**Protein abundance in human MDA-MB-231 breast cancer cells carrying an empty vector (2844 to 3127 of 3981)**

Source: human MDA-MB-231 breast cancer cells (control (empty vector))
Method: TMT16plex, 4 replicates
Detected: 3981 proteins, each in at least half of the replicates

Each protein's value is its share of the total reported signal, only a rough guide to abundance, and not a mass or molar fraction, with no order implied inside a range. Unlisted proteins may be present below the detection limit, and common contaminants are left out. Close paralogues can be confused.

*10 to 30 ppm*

ACAP2
ACOT8
AGL
AKT1S1
ALDH2
ALDH6A1
ANAPC4
ANAPC5
APOBEC3B
APOE
ARFIP2
ARHGAP45
ARHGEF7
ARIH1
ATP6V1G1
ATRX
BAX
BMP2K
BNIP1
C19orf25
C1D
C9orf78
CASP6
CBL
CC2D1A
CCDC12
CCNA2
CCNDBP1
CCNH
CD151
CDK13
CDK5RAP3
CEP55
CERT1
CGAS
CHMP2B
CHMP7
CIT
CLASP2
CLPTM1L
CNOT10
CRIM1
CRLF3
CTNNAL1
CYB5B
DAGLB
DDAH2
DHX33
DIAPH2
DIDO1
DNAJB4
DNAJC11
DNTTIP1
DSG2
EEF1AKMT4
EGLN1
EMD
ENO3
EPG5
ERAL1
ETS1
FAHD1
FAM114A1
FBXO21
FERMT1
GAA
GMNN
GNB1L
GON7
GPN1
GRIPAP1
GSK3B
HAUS1
HDHD2
HIKESHI
HLTF
HMGA2
HMGCS1
HOOK3
HS2ST1
IGF2
INCENP
IVD
JUNB
KIF3B
LAS1L
LCP1
LGALS8
LGMN
LRRFIP2
LSM14A
LSM5
MAP4K5
MAP7D1
MASTL
MBD2
MCCC2
MCFD2
MDC1
MEA1
MED1
MED14
MED21
MED23
MFAP1
MIOS
MON2
MRPL4
MRPL46
MRPL48
MRPL53
MRPS6
MRRF
MSRA
MXRA7
MYO9B
NAA35
NBAS
NCAPG2
NCOR2
NDC80
NDUFAF4
NDUFS7
NELFA
NEMF
NFYA
NMNAT1
NNT
NOA1
NOL10
NOP10
NQO2
NRAS
ORC2
P3H2
PAK1IP1
PAXX
PBRM1
PCBD1
PDHX
PDP1
PHIP
PIK3R4
PLSCR1
PLXNB2
PNPLA6
POLD2
POLD3
PPCS
PPFIBP1
PPIG
PPP6R1
PRMT7
PUDP
QTRT2
RAB32
RAB6A
RABGGTB
RBIS
RBMS3
RIGI
RIN1
RIPOR1
RNF213
RPE
RSL24D1
RWDD1
SCAMP3
SCOC
SDSL
SH3BP4
SHTN1
SIRT1
SKA3
SLC4A7
SLC7A6OS
SMG1
SNX17
SNX8
SPOUT1
STRIP1
STX5
STXBP1
SUZ12
TACC3
TAX1BP3
TDP1
TEX10
TFCP2
TIMELESS
TMED4
TMEM14C
TMEM97
TNRC6B
TRAF2
TRIM21
TRIM33
TRIM56
TRIO
TRMT11
TRMT61A
TSFM
UBE2G1
UBP1
UBQLN2
UQCC2
USP22
USP47
UTP25
VIPAS39
VPS33A
VPS51
WDR48
WDR55
WDR6
WNK1
XPO6
YBX3
YY1
ZFAND1
ZMIZ1
ZNF330
ZNFX1
ZWILCH

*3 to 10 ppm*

AKR1C3
ARIH2
ARL2BP
ASF1B
ATR
C19orf53
CA13
CAMSAP2
CCND1
CDC23
CDC40
COMMD8
CWC22
DICER1
DIP2B
DNAJC2
DPH2
ERCC3
FDX1
FLAD1
GIT2
GOLIM4
INTS5
KCTD5
MICOS13
MMP14
MT2A
NGDN
NOCT
NUB1
P4HA2
POGLUT1
POLA1
PREPL
PROSER2
PTP4A2
PTPN12
PTTG1IP
RAB34
RABEPK
RASA2
RFK
RMND5A
SCAF11
SCAF4
SEPTIN10
SLC43A3
SLU7
SMAD3
SPDL1
SQOR
TBC1D10B
TNFRSF10A
TRAFD1
TXN2
UAP1L1
UTP23
WBP2
ZFYVE16
ZNF622